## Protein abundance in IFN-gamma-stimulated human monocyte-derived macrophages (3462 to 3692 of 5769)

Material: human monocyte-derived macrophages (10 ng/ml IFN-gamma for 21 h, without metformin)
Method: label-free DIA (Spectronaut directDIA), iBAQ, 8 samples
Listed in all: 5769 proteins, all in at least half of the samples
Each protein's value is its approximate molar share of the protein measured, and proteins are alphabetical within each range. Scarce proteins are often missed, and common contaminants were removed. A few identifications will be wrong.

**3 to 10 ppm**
{"gene_name": "AAMDC", "accession": "Q9H7C9", "protein": "Mth938 domain-containing protein"}
{"gene_name": "AAMP", "accession": "Q13685", "protein": "Angio-associated migratory cell protein"}
{"gene_name": "ABCB7", "accession": "O75027", "protein": "Iron-sulfur clusters transporter ABCB7, mitochondrial"}
{"gene_name": "ACYP1", "accession": "P07311", "protein": "Acylphosphatase-1"}
{"gene_name": "ANO10", "accession": "Q9NW15", "protein": "Anoctamin-10"}
{"gene_name": "AP5M1", "accession": "Q9H0R1", "protein": "AP-5 complex subunit mu-1"}
{"gene_name": "AQR", "accession": "O60306", "protein": "RNA helicase aquarius"}
{"gene_name": "ARFGEF1", "accession": "Q9Y6D6", "protein": "Brefeldin A-inhibited guanine nucleotide-exchange protein 1"}
{"gene_name": "ARHGAP26", "accession": "Q9UNA1", "protein": "Rho GTPase-activating protein 26"}
{"gene_name": "ARL6IP4", "accession": "Q66PJ3", "protein": "ADP-ribosylation factor-like protein 6-interacting protein 4"}
{"gene_name": "ARMC1", "accession": "Q9NVT9", "protein": "Armadillo repeat-containing protein 1"}
{"gene_name": "ASCC2", "accession": "Q9H1I8", "protein": "Activating signal cointegrator 1 complex subunit 2"}
{"gene_name": "ASCC3", "accession": "Q8N3C0", "protein": "Activating signal cointegrator 1 complex subunit 3"}
{"gene_name": "BAZ1A", "accession": "Q9NRL2", "protein": "Bromodomain adjacent to zinc finger domain protein 1A"}
{"gene_name": "BCS1L", "accession": "Q9Y276", "protein": "Mitochondrial chaperone BCS1"}
{"gene_name": "BECN1", "accession": "Q14457", "protein": "Beclin-1"}
{"gene_name": "BLOC1S5", "accession": "Q8TDH9", "protein": "Biogenesis of lysosome-related organelles complex 1 subunit 5"}
{"gene_name": "BTAF1", "accession": "O14981", "protein": "TATA-binding protein-associated factor 172"}
{"gene_name": "C2", "accession": "P06681", "protein": "Complement C2"}
{"gene_name": "C6orf120", "accession": "Q7Z4R8", "protein": "UPF0669 protein C6orf120"}
{"gene_name": "CAMK2B", "accession": "Q13554", "protein": "Calcium/calmodulin-dependent protein kinase type II subunit beta"}
{"gene_name": "CASP10", "accession": "Q92851", "protein": "Caspase-10"}
{"gene_name": "CCDC134", "accession": "Q9H6E4", "protein": "Coiled-coil domain-containing protein 134"}
{"gene_name": "CCDC9", "accession": "Q9Y3X0", "protein": "Coiled-coil domain-containing protein 9"}
{"gene_name": "CCNYL1", "accession": "Q8N7R7", "protein": "Cyclin-Y-like protein 1"}
{"gene_name": "CD4", "accession": "P01730", "protein": "T-cell surface glycoprotein CD4"}
{"gene_name": "CD99L2", "accession": "Q8TCZ2", "protein": "CD99 antigen-like protein 2"}
{"gene_name": "CDC40", "accession": "O60508", "protein": "Pre-mRNA-processing factor 17"}
{"gene_name": "CDK9", "accession": "P50750", "protein": "Cyclin-dependent kinase 9"}
{"gene_name": "CDKN2AIP", "accession": "Q9NXV6", "protein": "CDKN2A-interacting protein"}
{"gene_name": "CHCHD6", "accession": "Q9BRQ6", "protein": "MICOS complex subunit MIC25"}
{"gene_name": "CLYBL", "accession": "Q8N0X4", "protein": "Citramalyl-CoA lyase, mitochondrial"}
{"gene_name": "CMC4", "accession": "P56277", "protein": "Cx9C motif-containing protein 4"}
{"gene_name": "CNOT7", "accession": "Q9UIV1", "protein": "CCR4-NOT transcription complex subunit 7"}
{"gene_name": "CNOT9", "accession": "Q92600", "protein": "CCR4-NOT transcription complex subunit 9"}
{"gene_name": "CNRIP1", "accession": "Q96F85", "protein": "CB1 cannabinoid receptor-interacting protein 1"}
{"gene_name": "COG1", "accession": "Q8WTW3", "protein": "Conserved oligomeric Golgi complex subunit 1"}
{"gene_name": "COG6", "accession": "Q9Y2V7", "protein": "Conserved oligomeric Golgi complex subunit 6"}
{"gene_name": "COQ9", "accession": "O75208", "protein": "Ubiquinone biosynthesis protein COQ9, mitochondrial"}
{"gene_name": "CPSF4", "accession": "O95639", "protein": "Cleavage and polyadenylation specificity factor subunit 4"}
{"gene_name": "CSNK1A1", "accession": "P48729", "protein": "Casein kinase I isoform alpha"}
{"gene_name": "CTDNEP1", "accession": "O95476", "protein": "CTD nuclear envelope phosphatase 1"}
{"gene_name": "CTPS2", "accession": "Q9NRF8", "protein": "CTP synthase 2"}
{"gene_name": "DBR1", "accession": "Q9UK59", "protein": "Lariat debranching enzyme"}
{"gene_name": "DCTPP1", "accession": "Q9H773", "protein": "dCTP pyrophosphatase 1"}
{"gene_name": "DENND4B", "accession": "O75064", "protein": "DENN domain-containing protein 4B"}
{"gene_name": "DERL2", "accession": "Q9GZP9", "protein": "Derlin-2"}
{"gene_name": "DIAPH2", "accession": "O60879", "protein": "Protein diaphanous homolog 2"}
{"gene_name": "DIS3", "accession": "Q9Y2L1", "protein": "Exosome complex exonuclease RRP44"}
{"gene_name": "DOHH", "accession": "Q9BU89", "protein": "Deoxyhypusine hydroxylase"}
{"gene_name": "DUSP12", "accession": "Q9UNI6", "protein": "Dual specificity protein phosphatase 12"}
{"gene_name": "EP300", "accession": "Q09472", "protein": "Histone acetyltransferase p300"}
{"gene_name": "EPHB2", "accession": "P29323", "protein": "Ephrin type-B receptor 2"}
{"gene_name": "ERAP2", "accession": "Q6P179", "protein": "Endoplasmic reticulum aminopeptidase 2"}
{"gene_name": "ERBIN", "accession": "Q96RT1", "protein": "Erbin"}
{"gene_name": "EXOC8", "accession": "Q8IYI6", "protein": "Exocyst complex component 8"}
{"gene_name": "EXOSC10", "accession": "Q01780", "protein": "Exosome complex component 10"}
{"gene_name": "FAM114A1", "accession": "Q8IWE2", "protein": "Protein NOXP20"}
{"gene_name": "FIG4", "accession": "Q92562", "protein": "Polyphosphoinositide phosphatase"}
{"gene_name": "FLYWCH2", "accession": "Q96CP2", "protein": "FLYWCH family member 2"}
{"gene_name": "FTSJ3", "accession": "Q8IY81", "protein": "pre-rRNA 2'-O-ribose RNA methyltransferase FTSJ3"}
{"gene_name": "GLTP", "accession": "Q9NZD2", "protein": "Glycolipid transfer protein"}
{"gene_name": "GOPC", "accession": "Q9HD26", "protein": "Golgi-associated PDZ and coiled-coil motif-containing protein"}
{"gene_name": "GPR84", "accession": "Q9NQS5", "protein": "G-protein coupled receptor 84"}
{"gene_name": "GSTM2", "accession": "P28161", "protein": "Glutathione S-transferase Mu 2"}
{"gene_name": "GSTM3", "accession": "P21266", "protein": "Glutathione S-transferase Mu 3"}
{"gene_name": "GTF2F2", "accession": "P13984", "protein": "General transcription factor IIF subunit 2"}
{"gene_name": "HACL1", "accession": "Q9UJ83", "protein": "2-hydroxyacyl-CoA lyase 1"}
{"gene_name": "HDDC2", "accession": "Q7Z4H3", "protein": "5'-deoxynucleotidase HDDC2"}
{"gene_name": "HDGFL2", "accession": "Q7Z4V5", "protein": "Hepatoma-derived growth factor-related protein 2"}
{"gene_name": "HEATR3", "accession": "Q7Z4Q2", "protein": "HEAT repeat-containing protein 3"}
{"gene_name": "HECTD1", "accession": "Q9ULT8", "protein": "E3 ubiquitin-protein ligase HECTD1"}
{"gene_name": "HELZ2", "accession": "Q9BYK8", "protein": "3'-5' exoribonuclease HELZ2"}
{"gene_name": "HTRA2", "accession": "O43464", "protein": "Serine protease HTRA2, mitochondrial"}
{"gene_name": "IDUA", "accession": "P35475", "protein": "Alpha-L-iduronidase"}
{"gene_name": "ITPR1", "accession": "Q14643", "protein": "Inositol 1,4,5-trisphosphate-gated calcium channel ITPR1"}
{"gene_name": "JAK2", "accession": "O60674", "protein": "Tyrosine-protein kinase JAK2"}
{"gene_name": "KEAP1", "accession": "Q14145", "protein": "Kelch-like ECH-associated protein 1"}
{"gene_name": "KMT2A", "accession": "Q03164", "protein": "Histone-lysine N-methyltransferase 2A"}
{"gene_name": "LAD1", "accession": "O00515", "protein": "Ladinin-1"}
{"gene_name": "LIMK2", "accession": "P53671", "protein": "LIM domain kinase 2"}
{"gene_name": "LPCAT1", "accession": "Q8NF37", "protein": "Lysophosphatidylcholine acyltransferase 1"}
{"gene_name": "LPGAT1", "accession": "Q92604", "protein": "Acyl-CoA:lysophosphatidylglycerol acyltransferase 1"}
{"gene_name": "MACROH2A2", "accession": "Q9P0M6", "protein": "Core histone macro-H2A.2"}
{"gene_name": "MAN2A1", "accession": "Q16706", "protein": "Alpha-mannosidase 2"}
{"gene_name": "MAN2B2", "accession": "Q9Y2E5", "protein": "Epididymis-specific alpha-mannosidase"}
{"gene_name": "MARCHF5", "accession": "Q9NX47", "protein": "E3 ubiquitin-protein ligase MARCHF5"}
{"gene_name": "MCEE", "accession": "Q96PE7", "protein": "Methylmalonyl-CoA epimerase, mitochondrial"}
{"gene_name": "MEAK7", "accession": "Q6P9B6", "protein": "MTOR-associated protein MEAK7"}
{"gene_name": "METTL1", "accession": "Q9UBP6", "protein": "tRNA (guanine-N(7)-)-methyltransferase"}
{"gene_name": "MFAP1", "accession": "P55081", "protein": "Microfibrillar-associated protein 1"}
{"gene_name": "MLF2", "accession": "Q15773", "protein": "Myeloid leukemia factor 2"}
{"gene_name": "MPV17L2", "accession": "Q567V2", "protein": "Mpv17-like protein 2"}
{"gene_name": "MRPL23", "accession": "Q16540", "protein": "Large ribosomal subunit protein uL23m"}
{"gene_name": "MRPL45", "accession": "Q9BRJ2", "protein": "Large ribosomal subunit protein mL45"}
{"gene_name": "MRPL48", "accession": "Q96GC5", "protein": "Large ribosomal subunit protein mL48"}
{"gene_name": "MRPS11", "accession": "P82912", "protein": "Small ribosomal subunit protein uS11m"}
{"gene_name": "MRPS14", "accession": "O60783", "protein": "Small ribosomal subunit protein uS14m"}
{"gene_name": "MRPS21", "accession": "P82921", "protein": "Small ribosomal subunit protein bS21m"}
{"gene_name": "MRPS27", "accession": "Q92552", "protein": "Small ribosomal subunit protein mS27"}
{"gene_name": "MRPS35", "accession": "P82673", "protein": "Small ribosomal subunit protein mS35"}
{"gene_name": "MRPS9", "accession": "P82933", "protein": "Small ribosomal subunit protein uS9m"}
{"gene_name": "MT-ND4", "accession": "P03905", "protein": "NADH-ubiquinone oxidoreductase chain 4"}
{"gene_name": "MTM1", "accession": "Q13496", "protein": "Myotubularin"}
{"gene_name": "NBN", "accession": "O60934", "protein": "Nibrin"}
{"gene_name": "NCOA4", "accession": "Q13772", "protein": "Nuclear receptor coactivator 4"}
{"gene_name": "NDE1", "accession": "Q9NXR1", "protein": "Nuclear distribution protein nudE homolog 1"}
{"gene_name": "NDUFAF2", "accession": "Q8N183", "protein": "NADH dehydrogenase [ubiquinone] 1 alpha subcomplex assembly factor 2"}
{"gene_name": "NDUFB6", "accession": "O95139", "protein": "NADH dehydrogenase [ubiquinone] 1 beta subcomplex subunit 6"}
{"gene_name": "NIF3L1", "accession": "Q9GZT8", "protein": "NIF3-like protein 1"}
{"gene_name": "NIFK", "accession": "Q9BYG3", "protein": "MKI67 FHA domain-interacting nucleolar phosphoprotein"}
{"gene_name": "NKIRAS2", "accession": "Q9NYR9", "protein": "NF-kappa-B inhibitor-interacting Ras-like protein 2"}
{"gene_name": "NLRC4", "accession": "Q9NPP4", "protein": "NLR family CARD domain-containing protein 4"}
{"gene_name": "NR2C2AP", "accession": "Q86WQ0", "protein": "Nuclear receptor 2C2-associated protein"}
{"gene_name": "NRF1", "accession": "Q16656", "protein": "Nuclear respiratory factor 1"}
{"gene_name": "NUP35", "accession": "Q8NFH5", "protein": "Nucleoporin NUP35"}
{"gene_name": "NUP88", "accession": "Q99567", "protein": "Nuclear pore complex protein Nup88"}
{"gene_name": "NXF1", "accession": "Q9UBU9", "protein": "Nuclear RNA export factor 1"}
{"gene_name": "OGA", "accession": "O60502", "protein": "Protein O-GlcNAcase"}
{"gene_name": "OGFRL1", "accession": "Q5TC84", "protein": "Opioid growth factor receptor-like protein 1"}
{"gene_name": "OPA3", "accession": "Q9H6K4", "protein": "Optic atrophy 3 protein"}
{"gene_name": "OTUD4", "accession": "Q01804", "protein": "OTU domain-containing protein 4"}
{"gene_name": "OXA1L", "accession": "Q15070", "protein": "Mitochondrial inner membrane protein OXA1L"}
{"gene_name": "PACC1", "accession": "Q9H813", "protein": "Proton-activated chloride channel"}
{"gene_name": "PADI2", "accession": "Q9Y2J8", "protein": "Protein-arginine deiminase type-2"}
{"gene_name": "PAF1", "accession": "Q8N7H5", "protein": "RNA polymerase II-associated factor 1 homolog"}
{"gene_name": "PDE4DIP", "accession": "Q5VU43", "protein": "Myomegalin"}
{"gene_name": "PES1", "accession": "O00541", "protein": "Pescadillo homolog"}
{"gene_name": "PHACTR4", "accession": "Q8IZ21", "protein": "Phosphatase and actin regulator 4"}
{"gene_name": "PI4KA", "accession": "P42356", "protein": "Phosphatidylinositol 4-kinase alpha"}
{"gene_name": "PIGT", "accession": "Q969N2", "protein": "GPI-anchor transamidase component PIGT"}
{"gene_name": "PIK3R4", "accession": "Q99570", "protein": "Phosphoinositide 3-kinase regulatory subunit 4"}
{"gene_name": "PIP4P1", "accession": "Q86T03", "protein": "Type 1 phosphatidylinositol 4,5-bisphosphate 4-phosphatase"}
{"gene_name": "PLEKHF1", "accession": "Q96S99", "protein": "Pleckstrin homology domain-containing family F member 1"}
{"gene_name": "POGLUT3", "accession": "Q7Z4H8", "protein": "Protein O-glucosyltransferase 3"}
{"gene_name": "POLR2K", "accession": "P53803", "protein": "DNA-directed RNA polymerases I, II, and III subunit RPABC4"}
{"gene_name": "PPFIA1", "accession": "Q13136", "protein": "Liprin-alpha-1"}
{"gene_name": "PTAFR", "accession": "P25105", "protein": "Platelet-activating factor receptor"}
{"gene_name": "PTGR2", "accession": "Q8N8N7", "protein": "Prostaglandin reductase 2"}
{"gene_name": "PUM1", "accession": "Q14671", "protein": "Pumilio homolog 1"}
{"gene_name": "PVR", "accession": "P15151", "protein": "Poliovirus receptor"}
{"gene_name": "PWP2", "accession": "Q15269", "protein": "Periodic tryptophan protein 2 homolog"}
{"gene_name": "RAB33B", "accession": "Q9H082", "protein": "Ras-related protein Rab-33B"}
{"gene_name": "RABGAP1", "accession": "Q9Y3P9", "protein": "Rab GTPase-activating protein 1"}
{"gene_name": "RABGAP1L", "accession": "Q5R372", "protein": "Rab GTPase-activating protein 1-like"}
{"gene_name": "RAF1", "accession": "P04049", "protein": "RAF proto-oncogene serine/threonine-protein kinase"}
{"gene_name": "RBMXL1", "accession": "Q96E39", "protein": "RNA binding motif protein, X-linked-like-1"}
{"gene_name": "REEP4", "accession": "Q9H6H4", "protein": "Receptor expression-enhancing protein 4"}
{"gene_name": "RETREG2", "accession": "Q8NC44", "protein": "Reticulophagy regulator 2"}
{"gene_name": "RIDA", "accession": "P52758", "protein": "2-iminobutanoate/2-iminopropanoate deaminase"}
{"gene_name": "RIPK3", "accession": "Q9Y572", "protein": "Receptor-interacting serine/threonine-protein kinase 3"}
{"gene_name": "RNF20", "accession": "Q5VTR2", "protein": "E3 ubiquitin-protein ligase BRE1A"}
{"gene_name": "RNF7", "accession": "Q9UBF6", "protein": "RING-box protein 2"}
{"gene_name": "ROCK2", "accession": "O75116", "protein": "Rho-associated protein kinase 2"}
{"gene_name": "RRP1B", "accession": "Q14684", "protein": "Ribosomal RNA processing protein 1 homolog B"}
{"gene_name": "RRP9", "accession": "O43818", "protein": "U3 small nucleolar RNA-interacting protein 2"}
{"gene_name": "RSRC2", "accession": "Q7L4I2", "protein": "Arginine/serine-rich coiled-coil protein 2"}
{"gene_name": "RTN4IP1", "accession": "Q8WWV3", "protein": "NAD(P)H oxidoreductase RTN4IP1, mitochondrial"}
{"gene_name": "SAP30BP", "accession": "Q9UHR5", "protein": "SAP30-binding protein"}
{"gene_name": "SCLY", "accession": "Q96I15", "protein": "Selenocysteine lyase"}
{"gene_name": "SDF4", "accession": "Q9BRK5", "protein": "45 kDa calcium-binding protein"}
{"gene_name": "SELENOH", "accession": "Q8IZQ5", "protein": "Selenoprotein H"}
{"gene_name": "SELENOI", "accession": "Q9C0D9", "protein": "Ethanolaminephosphotransferase 1"}
{"gene_name": "SELENOS", "accession": "Q9BQE4", "protein": "Selenoprotein S"}
{"gene_name": "SHMT1", "accession": "P34896", "protein": "Serine hydroxymethyltransferase, cytosolic"}
{"gene_name": "SLC12A4", "accession": "Q9UP95", "protein": "Solute carrier family 12 member 4"}
{"gene_name": "SLC26A6", "accession": "Q9BXS9", "protein": "Solute carrier family 26 member 6"}
{"gene_name": "SLC35B2", "accession": "Q8TB61", "protein": "Adenosine 3'-phospho 5'-phosphosulfate transporter 1"}
{"gene_name": "SLC35E1", "accession": "Q96K37", "protein": "Solute carrier family 35 member E1"}
{"gene_name": "SLTM", "accession": "Q9NWH9", "protein": "SAFB-like transcription modulator"}
{"gene_name": "SMARCB1", "accession": "Q12824", "protein": "SWI/SNF-related matrix-associated actin-dependent regulator of chromatin subfamily B member 1"}
{"gene_name": "SMARCD2", "accession": "Q92925", "protein": "SWI/SNF-related matrix-associated actin-dependent regulator of chromatin subfamily D member 2"}
{"gene_name": "SMCHD1", "accession": "A6NHR9", "protein": "Structural maintenance of chromosomes flexible hinge domain-containing protein 1"}
{"gene_name": "SMG9", "accession": "Q9H0W8", "protein": "Nonsense-mediated mRNA decay factor SMG9"}
{"gene_name": "SP110", "accession": "Q9HB58", "protein": "Sp110 nuclear body protein"}
{"gene_name": "SP3", "accession": "Q02447", "protein": "Transcription factor Sp3"}
{"gene_name": "SPP1", "accession": "P10451", "protein": "Osteopontin"}
{"gene_name": "STBD1", "accession": "O95210", "protein": "Starch-binding domain-containing protein 1"}
{"gene_name": "STRADA", "accession": "Q7RTN6", "protein": "STE20-related kinase adapter protein alpha"}
{"gene_name": "STUB1", "accession": "Q9UNE7", "protein": "E3 ubiquitin-protein ligase CHIP"}
{"gene_name": "SYNE3", "accession": "Q6ZMZ3", "protein": "Nesprin-3"}
{"gene_name": "SYNJ1", "accession": "O43426", "protein": "Synaptojanin-1"}
{"gene_name": "SYVN1", "accession": "Q86TM6", "protein": "E3 ubiquitin-protein ligase synoviolin"}
{"gene_name": "TARBP2", "accession": "Q15633", "protein": "RISC-loading complex subunit TARBP2"}
{"gene_name": "TBC1D10B", "accession": "Q4KMP7", "protein": "TBC1 domain family member 10B"}
{"gene_name": "TBC1D13", "accession": "Q9NVG8", "protein": "TBC1 domain family member 13"}
{"gene_name": "TBCEL", "accession": "Q5QJ74", "protein": "Tubulin-specific chaperone cofactor E-like protein"}
{"gene_name": "TCF25", "accession": "Q9BQ70", "protein": "Ribosome quality control complex subunit TCF25"}
{"gene_name": "TCOF1", "accession": "Q13428", "protein": "Treacle protein"}
{"gene_name": "TDP2", "accession": "O95551", "protein": "Tyrosyl-DNA phosphodiesterase 2"}
{"gene_name": "THOC3", "accession": "Q96J01", "protein": "THO complex subunit 3"}
{"gene_name": "TIMM21", "accession": "Q9BVV7", "protein": "Mitochondrial import inner membrane translocase subunit Tim21"}
{"gene_name": "TIMM22", "accession": "Q9Y584", "protein": "Mitochondrial import inner membrane translocase subunit Tim22"}
{"gene_name": "TJP2", "accession": "Q9UDY2", "protein": "Tight junction protein 2"}
{"gene_name": "TM6SF1", "accession": "Q9BZW5", "protein": "Transmembrane 6 superfamily member 1"}
{"gene_name": "TMED3", "accession": "Q9Y3Q3", "protein": "Transmembrane emp24 domain-containing protein 3"}
{"gene_name": "TMEM106B", "accession": "Q9NUM4", "protein": "Transmembrane protein 106B"}
{"gene_name": "TMEM222", "accession": "Q9H0R3", "protein": "Transmembrane protein 222"}
{"gene_name": "TMEM63B", "accession": "Q5T3F8", "protein": "Mechanosensitive cation channel TMEM63B"}
{"gene_name": "TMEM9B", "accession": "Q9NQ34", "protein": "Transmembrane protein 9B"}
{"gene_name": "TMF1", "accession": "P82094", "protein": "TATA element modulatory factor"}
{"gene_name": "TOP2B", "accession": "Q02880", "protein": "DNA topoisomerase 2-beta"}
{"gene_name": "TOR1AIP2", "accession": "Q8NFQ8", "protein": "Torsin-1A-interacting protein 2"}
{"gene_name": "TPST2", "accession": "O60704", "protein": "Protein-tyrosine sulfotransferase 2"}
{"gene_name": "TRAPPC8", "accession": "Q9Y2L5", "protein": "Trafficking protein particle complex subunit 8"}
{"gene_name": "TRIAP1", "accession": "O43715", "protein": "TP53-regulated inhibitor of apoptosis 1"}
{"gene_name": "TRIM14", "accession": "Q14142", "protein": "Tripartite motif-containing protein 14"}
{"gene_name": "TRIM38", "accession": "O00635", "protein": "E3 ubiquitin-protein ligase TRIM38"}
{"gene_name": "TSPAN14", "accession": "Q8NG11", "protein": "Tetraspanin-14"}
{"gene_name": "TUBGCP2", "accession": "Q9BSJ2", "protein": "Gamma-tubulin complex component 2"}
{"gene_name": "TXN2", "accession": "Q99757", "protein": "Thioredoxin, mitochondrial"}
{"gene_name": "UBAC1", "accession": "Q9BSL1", "protein": "Ubiquitin-associated domain-containing protein 1"}
{"gene_name": "UBAP1", "accession": "Q9NZ09", "protein": "Ubiquitin-associated protein 1"}
{"gene_name": "UBE2E1", "accession": "P51965", "protein": "Ubiquitin-conjugating enzyme E2 E1"}
{"gene_name": "UBE2E2", "accession": "Q96LR5", "protein": "Ubiquitin-conjugating enzyme E2 E2"}
{"gene_name": "UBE2F", "accession": "Q969M7", "protein": "NEDD8-conjugating enzyme UBE2F"}
{"gene_name": "UBFD1", "accession": "O14562", "protein": "Ubiquitin domain-containing protein UBFD1"}
{"gene_name": "UEVLD", "accession": "Q8IX04", "protein": "Ubiquitin-conjugating enzyme E2 variant 3"}
{"gene_name": "USP25", "accession": "Q9UHP3", "protein": "Ubiquitin carboxyl-terminal hydrolase 25"}
{"gene_name": "USP47", "accession": "Q96K76", "protein": "Ubiquitin carboxyl-terminal hydrolase 47"}
{"gene_name": "USP9X", "accession": "Q93008", "protein": "Ubiquitin carboxyl-terminal hydrolase 9X"}
{"gene_name": "UXT", "accession": "Q9UBK9", "protein": "Protein UXT"}
{"gene_name": "VCPIP1", "accession": "Q96JH7", "protein": "Deubiquitinating protein VCPIP1"}
{"gene_name": "VMP1", "accession": "Q96GC9", "protein": "Vacuole membrane protein 1"}
{"gene_name": "VTI1A", "accession": "Q96AJ9", "protein": "Vesicle transport through interaction with t-SNAREs homolog 1A"}
{"gene_name": "WDFY2", "accession": "Q96P53", "protein": "WD repeat and FYVE domain-containing protein 2"}
{"gene_name": "WDR33", "accession": "Q9C0J8", "protein": "pre-mRNA 3' end processing protein WDR33"}
{"gene_name": "WDR7", "accession": "Q9Y4E6", "protein": "WD repeat-containing protein 7"}
{"gene_name": "YIPF3", "accession": "Q9GZM5", "protein": "Protein YIPF3"}
{"gene_name": "YTHDF2", "accession": "Q9Y5A9", "protein": "YTH domain-containing family protein 2"}
{"gene_name": "ZDHHC5", "accession": "Q9C0B5", "protein": "Palmitoyltransferase ZDHHC5"}